## Mus musculus Kng1 (Kininogen-1)

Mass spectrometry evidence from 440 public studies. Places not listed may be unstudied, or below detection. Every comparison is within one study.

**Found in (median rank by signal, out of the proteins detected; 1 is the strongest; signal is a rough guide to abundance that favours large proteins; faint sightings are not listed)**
• ascites — no. 9 of 1500 (2 studies, 5 to 13)
• synovial fluid — no. 29 of 2000 (1 study)
• efferent mesenteric lymph — no. 14 of 350 (1 study)
• afferent mesenteric lymph — no. 15 of 330 (1 study)
• blood serum — no. 17 of 350 (7 studies, 11 to 29)
• cerebrospinal fluid — no. 28 of 900 (8 studies, middle half 24 to 31)
• blood plasma — no. 20 of 450 (20 studies, middle half 12 to 23)
• peritoneal fluid — no. 12 of 160 (1 study)
• blood plasma (Mus musculus with Candida albicans) — no. 21 of 450 (1 study)
• bronchoalveolar lavage fluid — no. 18 of 320 (5 studies, 13 to 37)
• subcutaneous white adipose tissue — no. 79 of 6100 (3 studies, 75 to 110)
• amniotic fluid — no. 24 of 530 (1 study)
• gonadal adipose tissue — no. 120 of 6400 (1 study)
• epididymal white adipose tissue — no. 130 of 5500 (4 studies, 92 to 470)
• brain interstitial fluid — no. 46 of 510 (1 study)
• visceral adipose tissue — no. 170 of 6300 (2 studies, 53 to 280)
• bloodstream-form parasites (Trypanosoma brucei brucei with Mus musculus) — no. 160 of 5300 (1 study)
• mammary xenograft tumor (Homo sapiens with Mus musculus) — no. 200 of 8100 (1 study)
• subcutaneous adipose tissue — no. 190 of 6200 (2 studies, 50 to 320)
• urine — no. 64 of 500 (6 studies, 23 to 79)
• gonadal white adipose tissue — no. 100 of 1000 (1 study)
• oral lavage — no. 46 of 200 (1 study)
• saliva — no. 180 of 2700 (1 study)
• sciatic nerve — no. 290 of 5500 (6 studies, 220 to 880)
• left atrium — no. 330 of 5300 (2 studies, 210 to 460)
• adipose tissue — no. 370 of 6500 (1 study)
• sublingual gland — no. 290 of 3900 (1 study)
• diaphragm — no. 370 of 6100 (1 study)
• right atrium — no. 360 of 5500 (2 studies, 200 to 520)
• flexor digitorum brevis muscle — no. 200 of 1700 (1 study)
• embryo head — no. 450 of 7400 (1 study)
• ovary — no. 440 of 6900 (2 studies, 270 to 620)
• rectus femoris muscle — no. 290 of 2700 (1 study)
• tendon — no. 320 of 3000 (2 studies, 260 to 390)
• neuroblastoma tumor — no. 550 of 8200 (2 studies, 350 to 740)
• skin — no. 320 of 2600 (4 studies, 170 to 960)
• lung — no. 440 of 5000 (20 studies, middle half 180 to 710)
• left ventricle — no. 430 of 4600 (7 studies, 180 to 700)
• seminal vesicle — no. 150 of 560 (1 study)
• brown adipose tissue — no. 420 of 3800 (12 studies, middle half 360 to 590)
• submandibular gland — no. 420 of 3900 (1 study)
• bone marrow — no. 620 of 7600 (2 studies, 340 to 890)
• paw skin — no. 590 of 6900 (2 studies, 520 to 660)
• orthotopic ovarian tumor — no. 230 of 930 (1 study)
• cecal submucosal edema — no. 350 of 2100 (1 study)
• soleus muscle — no. 470 of 3500 (8 studies, middle half 330 to 720)
• muscle — no. 370 of 2200 (2 studies, 300 to 440)
• heart left ventricle — no. 380 of 2200 (7 studies, 280 to 440)
• right ventricle — no. 570 of 4800 (4 studies, 370 to 780)
• heart — no. 490 of 3400 (37 studies, middle half 320 to 610)
• back skin — no. 540 of 3600 (1 study)
• thoracic aorta — no. 800 of 7900 (1 study)
• extensor digitorum longus muscle — no. 540 of 3400 (2 studies, 250 to 830)
• large intestine — no. 820 of 7300 (1 study)
• kidney cortex — no. 400 of 1800 (1 study)
• testis — no. 740 of 5900 (7 studies, 270 to 1400)
• heart infarct border zone — no. 550 of 2900 (1 study)
• skeletal muscle — no. 580 of 3000 (18 studies, middle half 400 to 670)
• aorta — no. 640 of 3600 (5 studies, 290 to 1500)
• feces (microbial community with Mus musculus) — no. 290 of 750 (1 study)
• gastrocnemius muscle — no. 570 of 2700 (7 studies, 310 to 960)
• kidney — no. 770 of 4600 (23 studies, middle half 670 to 1000)
• forepaw — no. 680 of 3500 (1 study)
• cochlea — no. 420 of 1300 (1 study)
• abscess interface (Mus musculus with Staphylococcus aureus) — no. 560 of 2200 (1 study)
• quadriceps muscle — no. 690 of 3100 (3 studies, 350 to 1100)
• liver — no. 830 of 4500 (93 studies, middle half 560 to 1100)
• small intestine — no. 960 of 6000 (2 studies, 680 to 1200)
• stomach — no. 1100 of 7700 (3 studies, 800 to 1300)
• kidney abscess (Mus musculus with Staphylococcus aureus) — no. 600 of 2100 (1 study)
• intestine — no. 1000 of 6000 (4 studies, 570 to 1400)
• pancreas — no. 1200 of 7400 (2 studies, 1100 to 1300)
• cornea — no. 460 of 1100 (1 study)
• lung tumor — no. 970 of 5000 (2 studies, 300 to 1600)
• cecal contents (microbial community with Mus musculus) — no. 640 of 1800 (1 study)
• spleen — no. 1300 of 7500 (9 studies, middle half 820 to 1700)
• peripheral nerve — no. 820 of 2900 (1 study)
• cecum — no. 1000 of 4200 (1 study)
• kidney (Mus musculus with Mouse kidney parvovirus) — no. 720 of 2100 (1 study)
• colon — no. 960 of 3400 (11 studies, middle half 620 to 1200)
• colonic mucus — no. 650 of 1500 (1 study)
• muscle-tendon junction — no. 1000 of 3400 (1 study)
• intestinal crypts — no. 1100 of 4100 (1 study)
• circle of Willis — no. 1100 of 4000 (1 study)
• spinal cord — no. 1100 of 3400 (4 studies, 850 to 2700)
• thymus — no. 1600 of 7900 (2 studies, 1400 to 1900)
• dorsal root ganglion — no. 1700 of 7900 (3 studies, 1200 to 3100)
• hepatocytes — no. 1400 of 5300 (4 studies, 800 to 1500)
• jejunum — no. 1400 of 5400 (3 studies, 1400 to 1700)
• cortical thymic epithelial cells — no. 1100 of 2900 (1 study)
• tibialis anterior muscle — no. 870 of 1900 (4 studies, 440 to 1200)
• prostate — no. 1200 of 3100 (2 studies, 720 to 1700)
• triceps brachii muscle — no. 960 of 2000 (1 study)
• primary hepatocytes — no. 1600 of 4900 (2 studies, 1400 to 1800)
• sperm — no. 1400 of 3800 (2 studies, 1300 to 1500)
• cardiac outflow tract — no. 1900 of 6200 (1 study)
• posterior presomitic mesoderm — no. 2200 of 7400 (1 study)
• back skin dermis — no. 1100 of 1900 (1 study)
• gastric epithelial cells — no. 1800 of 4400 (1 study)
• prefrontal cortex — no. 2200 of 6200 (3 studies, 1400 to 3300)
• colon epithelial cells — no. 2500 of 7300 (2 studies, 2200 to 2800)
• hippocampal graft (Homo sapiens with Mus musculus) — no. 2600 of 7600 (1 study)
• ear dermis — no. 1300 of 2000 (1 study)
• alveolar macrophages — no. 1900 of 4000 (1 study)
• gonadal white adipocytes — no. 2600 of 7600 (1 study)
• thalamus — no. 2900 of 8800 (1 study)
• olfactory bulb — no. 2200 of 5200 (2 studies, 1600 to 2900)
• hypothalamus — no. 2400 of 6200 (6 studies, 1300 to 3200)
• spinal cord macrophages — no. 2900 of 8400 (1 study)
• neocortex — no. 2300 of 5100 (1 study)
• proximal colon — no. 2400 of 5900 (1 study)
• ileum — no. 2500 of 6100 (1 study)
• cerebellum — no. 2200 of 4500 (4 studies, 800 to 3000)
• brain — no. 2600 of 5900 (22 studies, middle half 2200 to 3100)
• neural retina — no. 2500 of 5300 (1 study)
• hippocampus — no. 2500 of 5100 (12 studies, middle half 1800 to 3200)
• cerebral cortex — no. 2700 of 5800 (6 studies, 1200 to 3000)
• frontal cortex — no. 2600 of 5400 (2 studies, 1600 to 3600)
• distal colon — no. 2800 of 6000 (1 study)
• lens — no. 2000 of 3200 (1 study)
• cortex — no. 3000 of 6700 (1 study)
• cardiomyocytes — no. 2800 of 5800 (2 studies, 2600 to 3000)
• midbrain — no. 2700 of 5100 (1 study)
• blood basophils — no. 2400 of 3700 (1 study)
• retina — no. 3000 of 6100 (2 studies, 2600 to 3500)
• anterior presomitic mesoderm — no. 3400 of 7500 (1 study)
• striatum — no. 3200 of 6500 (2 studies, 2600 to 3800)
• colon epithelium (Mus musculus with Citrobacter rodentium) — no. 3200 of 6300 (1 study)
• embryonic cerebral cortex — no. 2900 of 5300 (1 study)
• brainstem — no. 2800 of 5000 (2 studies, 2300 to 3400)
• dentate gyrus — no. 2800 of 4700 (1 study)
• intestinal epithelial cells — no. 3600 of 7300 (1 study)
• glomerulus — no. 3100 of 5000 (4 studies, 620 to 5700)
• nucleus accumbens — no. 3200 of 5400 (1 study)
• somites — no. 3900 of 7500 (1 study)
• peritoneal macrophages — no. 4100 of 6800 (1 study)
• blood myeloid cells — no. 3900 of 6000 (1 study)

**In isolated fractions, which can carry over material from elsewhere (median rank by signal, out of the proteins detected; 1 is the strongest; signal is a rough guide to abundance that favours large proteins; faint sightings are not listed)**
• blood serum, glycoprotein enrichment — no. 5 of 600 (1 study)
• blood plasma, extracellular vesicles — no. 12 of 1500 (3 studies, 10 to 51)
• blood serum, depleted of abundant proteins — no. 16 of 740 (5 studies, 11 to 26)
• blood serum, HDL — no. 20 of 610 (1 study)
• blood plasma, depleted of abundant proteins — no. 10 of 130 (2 studies, 10 to 11)
• bronchoalveolar lavage fluid, extracellular vesicles — no. 29 of 330 (1 study)
• cerebrospinal fluid, depleted of abundant proteins — no. 24 of 220 (1 study)
• heart left ventricle, soluble fraction — no. 130 of 3800 (1 study)
• blood serum, VLDL — no. 64 of 960 (1 study)
• blood plasma, VLDL — no. 32 of 170 (1 study)
• liver, extracellular matrix — no. 160 of 2800 (1 study)
• lung, soluble fraction — no. 160 of 1900 (1 study)
• lung, insoluble fraction — no. 220 of 2000 (1 study)
• liver, post-nuclear supernatant — no. 340 of 3800 (1 study)
• gastrocnemius muscle, soluble fraction — no. 540 of 4300 (1 study)
• liver, cytoplasm — no. 730 of 6600 (1 study)
• lung, nuclear extract — no. 780 of 7400 (1 study)
• skeletal muscle, cytosol — no. 370 of 1500 (1 study)
• heart, membranes — no. 720 of 4900 (1 study)
• skeletal muscle, soluble fraction — no. 620 of 3100 (1 study)
• kidney, nuclear extract — no. 1100 of 7200 (1 study)
• liver, mitochondria — no. 600 of 2200 (3 studies, 340 to 740)

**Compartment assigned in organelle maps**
• nucleus (UniProt gives secreted and extracellular space) — liver

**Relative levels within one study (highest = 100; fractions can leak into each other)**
• liver 100, kidney 91, brain 41
• tendon 100, skeletal muscle 27, muscle-tendon junction 14
• liver 100, kidney 97, brain 35
• subcutaneous white adipose tissue 100, gonadal adipose tissue 62, heart 52, liver 41, down to brain 5
• sciatic nerve 100, paw skin 37, dorsal root ganglion 19, dorsal spinal cord 2
• septum 100, olfactory bulb 75, cerebellum 69, tectum 67, down to frontal cortex 47

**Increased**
• day 17 vs day 11 — amniotic fluid of mouse fetuses — 3.1× (n=3)
• high-fat diet vs normal chow diet — aorta arch of adult male Ldlr-/- mice — 1.5× (n=5)
• adenine-induced chronic kidney disease vs control diet, both vehicle-treated — tibial bone marrow of adult male C57BL/6JCrl mice — 2.1× (n=5)
• Emc3 knockout vs floxed control — brown adipose tissue of mice — 1.6× (n=3)
• Pex2 knockout vs control — cerebral cortex of 10-day-old mice — 1.5× (n=5)
• neonatal vs normal-hearing adult — cochleae of male BALB/c mice vs cochleae of adult male BALB/c mice — 2.2× (n=3)
• DSS-induced colitis vs healthy control — colon of adult C57BL/6 mice — 1.6× (n=2)
• DSS colitis day 10 vs healthy — decellularized extracellular matrix of colon from mice — 3.3× (n=5)
• wild-type C. rodentium-attached cells (6 dpi) vs uninfected — EpCAM+ colonic epithelial cells sorted from distal colon of C57BL/6 mice — 1.7× (n=3)
• C. rodentium-attached vs non-attached cells, wild-type infection at 6 dpi — EpCAM+ colonic epithelial cells sorted from distal colon of C57BL/6 mice — 2.6× (n=3)
• C. rodentium-attached vs non-attached cells, CRM12 infection at 6 dpi — EpCAM+ colonic epithelial cells sorted from distal colon of C57BL/6 mice — 2× (n=3)
• lysolecithin lesion at 7 dpi vs no injection — corpus callosum of mice — quantified only in 7 dpi (n=4)
• adenine-induced chronic kidney disease vs control diet, both vehicle-treated — tibial cortical bone of adult male C57BL/6JCrl mice with bone marrow removed — 1.6× (n=5)
• treated vs untreated — distal colon of mice — 2.7× (n=8)
• aged (24 months) vs young (2 months) — decellularized extracellular matrix of heart tissue from mice — 1.6× (n=3)
• unilateral ureteral obstruction vs sham operation — kidney of adult mice — 3.7× (n=5)
• DEN-induced tumor vs saline-treated liver — mitochondria isolated from liver of adult C3H/HeJ mice — 5.7× (n=8)
• DEN-induced tumor vs nontumor tissue of DEN-treated mice — mitochondria isolated from liver of adult C3H/HeJ mice — 5.4× (n=9)
• Apc/Smad4 intestinal cancer cachexia vs wild-type littermates, males — liver of C57BL/6N-background mice — 1.3× (n=2)
• SEKI melanoma xenograft cachexia vs tumour-free controls, females — liver of BALB/c nude mice — 2.1× (n=2)
• SEKI melanoma xenograft cachexia vs tumour-free controls, males — liver of BALB/c nude mice — 1.8× (n=2)
• MYC-driven hepatocellular carcinoma (MYC on) vs normal liver (MYC off) — liver of LAP-tTA/tetO-MYC mice — 7.7× (n=9)
• advanced NASH (fibrotic) vs normal — liver of mice — 1.9× (n=8)
• C26 tumour-bearing cachexia vs PBS control, both vehicle-treated — liver of adult male CD2F1 mice — 2.2× (n=4)
• bleomycin-induced fibrosis at day 28 vs healthy day 0 — lung tissue of mice — 2× (n=4)
• bleomycin vs saline, in Vcan heterozygous mice — lung tissue of mice — 6.5× (n=3)
• bleomycin (21 days) vs PBS, in wild type — lung of adult C57BL/6J mice — 2.3× (n=3)
• P0 vs E17 — neocortex lysate of CD-1 mice — 3.3× (n=3)
• cerulein-induced acute pancreatitis vs sham — pancreas of mice — 3× (n=6)
• hormone pellet (8 weeks) vs untreated — prostate tissue of mice — 3× (n=7)
• treated vs untreated — proximal colon of mice — 2.9× (n=8)
• Pkp2 conditional knockout vs control — right ventricle of mice — 1.5× (n=5)
• old (20 months) vs young (3 months) — right ventricle of male C57BL/6J mice — 1.9× (n=5)
• C26 cancer cachexia vs saline-injected control — myofibrillar fraction of gastrocnemius muscle of male CD2F1 mice — 1.6× (n=6)
• skin incision vs sham — skin of mice — 2.7× (n=3)
• corneal abrasion (18 h) vs basal, in Pax6+/+ mice — tears of adult female mice — quantified only in Female WT abraded (n=5)
• corneal abrasion (18 h) vs basal, in Pax6+/- mutant mice — tears of adult female mice — 39× (n=5)
• corneal abrasion (18 h) vs basal, in Pax6+/+ mice — tears of adult male mice — quantified only in Male WT abraded (n=5)
• human aromatase overexpression (AROM+) vs wild type — testis of 11-month-old male mice — 3.4× (n=3)
• NHWD870 (4 mg/kg, 3 weeks) vs untreated — testis of six-week-old male C57 mice — 1.8× (n=3)
• proximal tubule megalin deletion vs Cre-negative control, before cardiac arrest and CPR — 24 h urine collections from adult LRP2(fl/fl);apoE-Cre mice — 4.2× (n=2)

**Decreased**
• 5 days after Trypanosoma brucei brucei infection vs before infection, in haptoglobin-knockout mice — blood plasma of haptoglobin-knockout mice — 1.6× (n=4)
• JQ1 vs no inhibitor, both with poly I:C — extracellular vesicles from bronchoalveolar lavage fluid of C57BL/6J mice — 1.9× (n=6)
• germ-free vs conventional microbiota — cecum of adult female C57BL/6J mice — 1.6× (n=7)
• 8 weeks high-fat diet vs 8 weeks regular chow — epididymal visceral white adipose tissue of mice — 2.8× (n=5)
• 4 weeks high-fat diet then 4 weeks chow vs 8 weeks regular chow — epididymal visceral white adipose tissue of mice — 2.7× (n=5)
• 4 weeks vs 1 week of age — kidney of C57BL/6J mice — 3.3× (n=10)
• postnatal day 30 vs postnatal day 1, wild type — whole lenses of postnatal day 30 C57BL/6J mice vs whole lenses of postnatal day 1 C57BL/6J mice — 1.6× (n=3)
• 4 weeks vs 1 week of age — liver of C57BL/6J mice — 1.8× (n=10)
• partial hepatectomy vs control — liver of mice — 2× (n=7)
• Adh5 knockout vs wild type, both bleomycin-treated — lung of adult C57BL/6J mice — 1.9× (n=3)
• 24 h 2D culture of primary hepatocytes vs whole liver — primary hepatocytes isolated from liver of adult male C57BL/6NTac mice and 2D-cultured vs liver of adult male C57BL/6NTac mice — 4.9× (n=8)
• high-fat diet vs control diet — subcutaneous white adipose tissue of adult male C57BL/6 mice — 1.6× (n=6)

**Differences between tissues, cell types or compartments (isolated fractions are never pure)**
• dorsal spinal cord vs dorsal root ganglia — Mus musculus — 7.1× lower (n=6)
• kidney vs brain — Mus musculus — 2.2× higher (n=2)
• kidney vs brain — Mus musculus — 2.7× higher (n=2)
• kidney vs liver, ZT4 — Mus musculus nuclear extract — 3.5× higher (n=3)
• kidney vs liver, ZT7 — Mus musculus nuclear extract — 1.9× higher (n=3)
• liver vs brain — Mus musculus — 2.4× higher (n=2)
• liver vs brain — Mus musculus — 2.8× higher (n=2)
• lung vs liver, ZT7 — Mus musculus nuclear extract — 4.6× higher (n=3)
• right atrium vs right ventricle — heart tissue of mice — 1.8× higher (n=3)
• epithelial cell-enriched fraction vs whole jejunum tissue — Mus musculus — 2× lower (n=9)
• tendon vs central muscle — soleus muscle of mice, dissected into parts — 3.1× higher (n=4)
• tendon vs muscle-tendon junction — soleus muscle of mice, dissected into parts — 7.6× higher (n=4)

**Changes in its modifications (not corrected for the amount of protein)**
• S577 O-GalNAc glycosylation (O08677): Galnt3 knockout vs wild type — submandibular gland of six-month-old male mice — 1.5× higher (n=2)
• T150 O-GalNAc glycosylation (O08677): Galnt3 knockout vs wild type — submandibular gland of six-month-old male mice — 1.5× lower (n=2)
• T400 O-GalNAc glycosylation (O08677): Galnt3 knockout vs wild type — submandibular gland of six-month-old male mice — 4.1× lower (n=2)
• T574 O-GalNAc glycosylation (O08677): Galnt3 knockout vs wild type — submandibular gland of six-month-old male mice — 1.6× higher (n=2)
• T576 O-GalNAc glycosylation (O08677): Galnt3 knockout vs wild type — submandibular gland of six-month-old male mice — 1.8× higher (n=2)
• T649 O-GalNAc glycosylation (O08677): Galnt3 knockout vs wild type — submandibular gland of six-month-old male mice — 2× higher (n=2)